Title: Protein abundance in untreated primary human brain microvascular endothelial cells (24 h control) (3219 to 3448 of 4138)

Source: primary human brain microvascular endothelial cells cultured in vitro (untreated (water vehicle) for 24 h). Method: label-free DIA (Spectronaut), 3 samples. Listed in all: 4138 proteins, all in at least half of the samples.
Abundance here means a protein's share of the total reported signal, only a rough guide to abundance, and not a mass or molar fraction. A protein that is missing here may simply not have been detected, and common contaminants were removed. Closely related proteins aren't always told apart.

Single-stranded DNA-binding protein 3 (SSBP3); 10 ppm
E3 ubiquitin-protein ligase NEDD4 (NEDD4); 10 ppm
Ribosome biogenesis protein NSA2 homolog (NSA2); 10 ppm
Exosome complex component RRP43 (EXOSC8); 10 ppm
Vesicle transport protein SEC20 (BNIP1); 10 ppm
Protein C-mannosyl-transferase DPY19L1 (DPY19L1); 10 ppm
Tyrosine-protein kinase BAZ1B (BAZ1B); 10 ppm
SWI/SNF-related matrix-associated actin-dependent regulator of chromatin subfamily B member 1 (SMARCB1); 10 ppm
BPTF-associated chromatin complex component 1 (BACC1); 10 ppm
Protein pelota homolog (PELO); 10 ppm
Anaphase-promoting complex subunit 4 (ANAPC4); 10 ppm
Nucleolar protein 9 (NOP9); 10 ppm
RNA polymerase-associated protein LEO1 (LEO1); 10 ppm
Interferon-induced 35 kDa protein (IFI35); 10 ppm
Protein max (MAX); 10 ppm
SEC14-like protein 1 (SEC14L1); 10 ppm
Protein arginine N-methyltransferase 3 (PRMT3); 10 ppm
Bcl-2-like protein 1 (BCL2L1); 10 ppm
Chromosome alignment-maintaining phosphoprotein 1 (CHAMP1); 10 ppm
Transcriptional activator protein Pur-alpha (PURA); 10 ppm
Solute carrier family 12 member 9 (SLC12A9); 10 ppm
Crooked neck-like protein 1 (CRNKL1); 9.9 ppm
Serine hydrolase RBBP9 (RBBP9); 9.9 ppm
Coiled-coil domain-containing protein 25 (CCDC25); 9.9 ppm
THO complex subunit 3 (THOC3); 9.9 ppm
GATOR2 complex protein MIOS (MIOS); 9.9 ppm
2-aminoethanethiol dioxygenase (ADO); 9.9 ppm
CYFIP-related Rac1 interactor A (CYRIA); 9.8 ppm
Merlin (NF2); 9.8 ppm
Ganglioside GM2 activator (GM2A); 9.8 ppm
Disks large-associated protein 5 (DLGAP5); 9.8 ppm
Phosphoserine phosphatase (PSPH); 9.8 ppm
Engulfment and cell motility protein 1 (ELMO1); 9.8 ppm
Histidine--tRNA ligase, mitochondrial (HARS2); 9.8 ppm
Probable ATP-dependent RNA helicase DDX52 (DDX52); 9.8 ppm
Coiled-coil and C2 domain-containing protein 1B (CC2D1B); 9.7 ppm
Nucleolar protein 6 (NOL6); 9.7 ppm
GPALPP motifs-containing protein 1 (GPALPP1); 9.7 ppm
Beta-1,4-galactosyltransferase 7 (B4GALT7); 9.7 ppm
Disks large homolog 1 (DLG1); 9.7 ppm
Protein FAM114A2 (FAM114A2); 9.7 ppm
CTP synthase 2 (CTPS2); 9.7 ppm
Cyclin-dependent kinase 7 (CDK7); 9.6 ppm
Craniofacial development protein 1 (CFDP1); 9.6 ppm
IgG receptor FcRn large subunit p51 (FCGRT); 9.6 ppm
U3 small nucleolar RNA-associated protein 15 homolog (UTP15); 9.6 ppm
Receptor-type tyrosine-protein phosphatase eta (PTPRJ); 9.6 ppm
Oxidized purine nucleoside triphosphate hydrolase (NUDT1); 9.6 ppm
Cell death regulator Aven (AVEN); 9.6 ppm
Serine/threonine-protein kinase 10 (STK10); 9.5 ppm
Ras-related protein Rab-40C (RAB40C); 9.5 ppm
Programmed cell death protein 2-like (PDCD2L); 9.5 ppm
HLA class I histocompatibility antigen, B alpha chain (HLA-B); 9.5 ppm
Beta-glucuronidase (GUSB); 9.5 ppm
Reticulophagy regulator 3 (RETREG3); 9.5 ppm
Leucine-rich repeat and WD repeat-containing protein 1 (LRWD1); 9.5 ppm
Large ribosomal subunit protein bL20m (MRPL20); 9.4 ppm
E3 ubiquitin-protein ligase ZNF598 (ZNF598); 9.3 ppm
Methylcrotonoyl-CoA carboxylase subunit alpha, mitochondrial (MCCC1); 9.3 ppm
Cyclin-Y (CCNY); 9.3 ppm
Nucleolar protein 4-like (NOL4L); 9.3 ppm
FAST kinase domain-containing protein 2, mitochondrial (FASTKD2); 9.3 ppm
Lipid droplet-associated hydrolase (LDAH); 9.3 ppm
Mitofusin-2 (MFN2); 9.3 ppm
ADP-ribose glycohydrolase MACROD1 (MACROD1); 9.3 ppm
Dihydroorotate dehydrogenase (quinone), mitochondrial (DHODH); 9.2 ppm
Mitochondrial adenyl nucleotide antiporter SLC25A25 (SLC25A25/SLC25A23); 9.2 ppm
Golgin subfamily A member 4 (GOLGA4); 9.2 ppm
Cytochrome c oxidase assembly factor 6 homolog (COA6); 9.2 ppm
Dual specificity mitogen-activated protein kinase kinase 6 (MAP2K6); 9.2 ppm
Enhancer of mRNA-decapping protein 3 (EDC3); 9.2 ppm
Dual specificity mitogen-activated protein kinase kinase 4 (MAP2K4); 9.2 ppm
Gamma-aminobutyric acid receptor-associated protein-like 2 (GABARAPL2); 9.2 ppm
Heparan sulfate 2-O-sulfotransferase 1 (HS2ST1); 9.2 ppm
N-alpha-acetyltransferase 35, NatC auxiliary subunit (NAA35); 9.2 ppm
Nuclear respiratory factor 1 (NRF1); 9.2 ppm
Triple functional domain protein (TRIO); 9.2 ppm
E3 ubiquitin-protein ligase RING1 (RING1); 9.2 ppm
Sterol O-acyltransferase 1 (SOAT1); 9.1 ppm
Sentrin-specific protease 3 (SENP3); 9.1 ppm
Putative heat shock protein HSP 90-beta 4 (HSP90AB4P); 9.1 ppm
Ubiquitin/ISG15-conjugating enzyme E2 L6 (UBE2L6); 9.1 ppm
Transcriptional repressor protein YY1 (YY1); 9.1 ppm
Peptidyl-prolyl cis-trans isomerase FKBP14 (FKBP14); 9.1 ppm
N-acetylgalactosamine kinase (GALK2); 9.1 ppm
Tetraspanin-13 (TSPAN13); 9.1 ppm
Exonuclease 3'-5' domain-containing protein 2 (EXD2); 9.1 ppm
WD repeat-containing protein 70 (WDR70); 9 ppm
Inositol polyphosphate 5-phosphatase OCRL (OCRL); 9 ppm
Kinase suppressor of Ras 1 (KSR1); 9 ppm
Sister chromatid cohesion protein PDS5 homolog B (PDS5B); 9 ppm
CD99 antigen-like protein 2 (CD99L2); 9 ppm
Cytokine receptor-like factor 3 (CRLF3); 9 ppm
Protein PALS2 (PALS2); 9 ppm
ATP-dependent RNA helicase DDX50 (DDX50); 8.9 ppm
Transducin-like enhancer protein 3 (TLE3); 8.9 ppm
[F-actin]-monooxygenase MICAL1 (MICAL1); 8.9 ppm
Protein wntless homolog (WLS); 8.9 ppm
Transcription elongation factor A protein-like 3 (TCEAL3); 8.9 ppm
Transcription termination factor 2 (TTF2); 8.9 ppm
Squalene monooxygenase (SQLE); 8.9 ppm
Probable ATP-dependent RNA helicase DDX41 (DDX41); 8.8 ppm
Medium-chain acyl-CoA ligase ACSF2, mitochondrial (ACSF2); 8.8 ppm
Glycylpeptide N-tetradecanoyltransferase 2 (NMT2); 8.8 ppm
G1/S-specific cyclin-D1 (CCND1); 8.8 ppm
Golgi-associated PDZ and coiled-coil motif-containing protein (GOPC); 8.8 ppm
NF-kappa-B-repressing factor (NKRF); 8.8 ppm
THO complex subunit 2 (THOC2); 8.8 ppm
RNA-binding protein 26 (RBM26); 8.8 ppm
Signal transducing adapter molecule 2 (STAM2); 8.8 ppm
Isochorismatase domain-containing protein 2 (ISOC2); 8.7 ppm
Porphobilinogen deaminase (HMBS); 8.7 ppm
Intercellular adhesion molecule 1 (ICAM1); 8.7 ppm
DNA repair and recombination protein RAD54-like (RAD54L); 8.7 ppm
MICOS complex subunit MIC26 (APOO); 8.7 ppm
Ras-associated and pleckstrin homology domains-containing protein 1 (RAPH1); 8.7 ppm
Deoxynucleotidyltransferase terminal-interacting protein 2 (DNTTIP2); 8.7 ppm
RNA polymerase II-associated protein 3 (RPAP3); 8.7 ppm
Serine/threonine-protein kinase TAO2 (TAOK2); 8.7 ppm
Ribosomal RNA processing protein 1 homolog A (RRP1); 8.7 ppm
RNA polymerase II subunit A C-terminal domain phosphatase (CTDP1); 8.7 ppm
Signal transducer and activator of transcription 2 (STAT2); 8.6 ppm
Ras GTPase-activating protein 1 (RASA1); 8.6 ppm
Syntaxin-6 (STX6); 8.6 ppm
Peroxisomal membrane protein 2 (PXMP2); 8.6 ppm
Protein tweety homolog 3 (TTYH3); 8.6 ppm
DCN1-like protein 1 (DCUN1D1); 8.6 ppm
CCR4-NOT transcription complex subunit 2 (CNOT2); 8.6 ppm
Protein spire homolog 1 (SPIRE1); 8.5 ppm
Splicing factor 3B subunit 5 (SF3B5); 8.5 ppm
Geranylgeranyl transferase type-2 subunit beta (RABGGTB); 8.5 ppm
Sulfhydryl oxidase 2 (QSOX2); 8.5 ppm
Cytochrome c oxidase assembly factor 3 homolog, mitochondrial (COA3); 8.5 ppm
E3 ubiquitin-protein ligase UBR5 (UBR5); 8.4 ppm
STE20/SPS1-related proline-alanine-rich protein kinase (STK39); 8.4 ppm
Poly(A)-specific ribonuclease PARN (PARN); 8.4 ppm
Chitinase domain-containing protein 1 (CHID1); 8.4 ppm
MICOS complex subunit MIC25 (CHCHD6); 8.4 ppm
SWI/SNF complex subunit SMARCC1 (SMARCC1); 8.4 ppm
Trafficking protein particle complex subunit 2-like protein (TRAPPC2L); 8.4 ppm
Serine/threonine-protein phosphatase 1 regulatory subunit 10 (PPP1R10); 8.3 ppm
Phosphatidate cytidylyltransferase 2 (CDS2); 8.3 ppm
NADH dehydrogenase [ubiquinone] 1 beta subcomplex subunit 6 (NDUFB6); 8.3 ppm
ER degradation-enhancing alpha-mannosidase-like protein 3 (EDEM3); 8.3 ppm
Mitogen-activated protein kinase kinase kinase kinase 5 (MAP4K5); 8.3 ppm
Serine/threonine-protein kinase PAK 4 (PAK4); 8.3 ppm
BRI3-binding protein (BRI3BP); 8.3 ppm
Cytohesin-1 (CYTH1); 8.3 ppm
Oxysterol-binding protein-related protein 3 (OSBPL3); 8.3 ppm
Mediator of RNA polymerase II transcription subunit 15 (MED15); 8.2 ppm
RNA-binding protein 28 (RBM28); 8.2 ppm
SH3 domain-containing protein 19 (SH3D19); 8.2 ppm
Survival of motor neuron-related-splicing factor 30 (SMNDC1); 8.2 ppm
Echinoderm microtubule-associated protein-like 2 (EML2); 8.2 ppm
Cysteine-rich motor neuron 1 protein (CRIM1); 8.2 ppm
Autophagy-related protein 16-1 (ATG16L1); 8.2 ppm
Phosphatidylinositol-3,5-bisphosphate 3-phosphatase MTMR2 (MTMR2); 8.2 ppm
Glutamine-dependent NAD(+) synthetase (NADSYN1); 8.1 ppm
Queuine tRNA-ribosyltransferase accessory subunit 2 (QTRT2); 8.1 ppm
Ubiquitin-conjugating enzyme E2 A (UBE2A); 8.1 ppm
NADH dehydrogenase [ubiquinone] 1 beta subcomplex subunit 1 (NDUFB1); 8.1 ppm
NAD kinase 2, mitochondrial (NADK2); 8.1 ppm
Bcl-2-like protein 13 (BCL2L13); 8.1 ppm
Sigma non-opioid intracellular receptor 1 (SIGMAR1); 8.1 ppm
Prenylated Rab acceptor protein 1 (RABAC1); 8.1 ppm
Molybdopterin synthase sulfur carrier subunit (MOCS2); 8.1 ppm
Alpha-N-acetylglucosaminidase (NAGLU); 8.1 ppm
Nuclear cap-binding protein subunit 3 (NCBP3); 8 ppm
CD276 antigen (CD276); 8 ppm
Choline transporter-like protein 2 (SLC44A2); 8 ppm
Transmembrane protein 126A (TMEM126A); 8 ppm
Peptidyl-prolyl cis-trans isomerase E (PPIE); 8 ppm
Serine/threonine-protein phosphatase 6 regulatory ankyrin repeat subunit A (ANKRD28); 8 ppm
WD repeat-containing protein 11 (WDR11); 8 ppm
Armadillo repeat-containing protein 1 (ARMC1); 8 ppm
RING-type E3 ubiquitin-protein ligase PPIL2 (PPIL2); 8 ppm
E3 ubiquitin-protein ligase RNF149 (RNF149); 8 ppm
SUZ RNA-binding domain-containing (SZRD1); 8 ppm
Selenocysteine lyase (SCLY); 7.9 ppm
Matrix-remodeling-associated protein 7 (MXRA7); 7.9 ppm
Biogenesis of lysosome-related organelles complex 1 subunit 1 (BLOC1S1); 7.9 ppm
Lysosomal phospholipase A and acyltransferase (PLA2G15); 7.9 ppm
Neuron navigator 1 (NAV1); 7.9 ppm
NEDD8 ultimate buster 1 (NUB1); 7.9 ppm
Glutamine amidotransferase-like class 1 domain-containing protein 1 (GATD1); 7.9 ppm
Divergent protein kinase domain 2A (DIPK2A); 7.9 ppm
MAP kinase-activated protein kinase 2 (MAPKAPK2); 7.9 ppm
Cytosolic iron-sulfur assembly component 2A (CIAO2A); 7.9 ppm
Ribosomal RNA-processing protein 8 (RRP8); 7.8 ppm
Major facilitator superfamily domain-containing protein 10 (MFSD10); 7.8 ppm
Vesicle transport through interaction with t-SNAREs homolog 1B (VTI1B); 7.8 ppm
Nucleoside diphosphate kinase homolog 7 (NME7); 7.7 ppm
Mitofusin-1 (MFN1); 7.7 ppm
Egl nine homolog 1 (EGLN1); 7.7 ppm
Pumilio homolog 3 (PUM3); 7.7 ppm
RalBP1-associated Eps domain-containing protein 1 (REPS1); 7.7 ppm
Microtubule-associated protein 2 (MAP2); 7.6 ppm
Sodium/potassium-transporting ATPase subunit beta-1 (ATP1B1); 7.6 ppm
Mitotic-spindle organizing protein 2B (MZT2B); 7.6 ppm
Integrator complex assembly factor BRAT1 (BRAT1); 7.6 ppm
Epsin-2 (EPN2); 7.6 ppm
Conserved oligomeric Golgi complex subunit 7 (COG7); 7.6 ppm
Trafficking protein particle complex subunit 4 (TRAPPC4); 7.6 ppm
DNA-directed RNA polymerase III subunit RPC1 (POLR3A); 7.5 ppm
Nuclear distribution protein nudE homolog 1 (NDE1); 7.5 ppm
Ribonuclease P protein subunit p25-like protein (RPP25L); 7.5 ppm
Leucine-rich repeat protein SHOC-2 (SHOC2); 7.5 ppm
Pre-mRNA-splicing factor ATP-dependent RNA helicase PRP16 (DHX38); 7.5 ppm
Transforming protein RhoA (RHOA); 7.5 ppm
Mitochondrial intermediate peptidase (MIPEP); 7.5 ppm
Casein kinase I isoform epsilon (CSNK1E); 7.4 ppm
1-acyl-sn-glycerol-3-phosphate acyltransferase alpha (AGPAT1); 7.4 ppm
GPN-loop GTPase 1 (GPN1); 7.4 ppm
Vitamin K-dependent gamma-carboxylase (GGCX); 7.4 ppm
Ras-related protein Rap-1A (RAP1A); 7.4 ppm
Protein unc-119 homolog A (UNC119); 7.4 ppm
Optic atrophy 3 protein (OPA3); 7.4 ppm
Exocyst complex component 6B (EXOC6B); 7.4 ppm
Transcription factor Jun (JUN); 7.4 ppm
Heat shock protein beta-8 (HSPB8); 7.3 ppm
ER membrane protein complex subunit 10 (EMC10); 7.3 ppm
Splicing factor 3A subunit 2 (SF3A2); 7.3 ppm
Ribosomal RNA processing protein 1 homolog B (RRP1B); 7.3 ppm
Uridine phosphorylase 1 (UPP1); 7.3 ppm
Chromodomain-helicase-DNA-binding protein 1 (CHD1); 7.3 ppm
Serine/threonine-protein kinase 38 (STK38); 7.3 ppm
Lysine-specific demethylase 2A (KDM2A); 7.3 ppm
ADP-ribosyl cyclase/cyclic ADP-ribose hydrolase 2 (BST1); 7.2 ppm
CGG triplet repeat-binding protein 1 (CGGBP1); 7.2 ppm
Integrator complex subunit 11 (INTS11); 7.2 ppm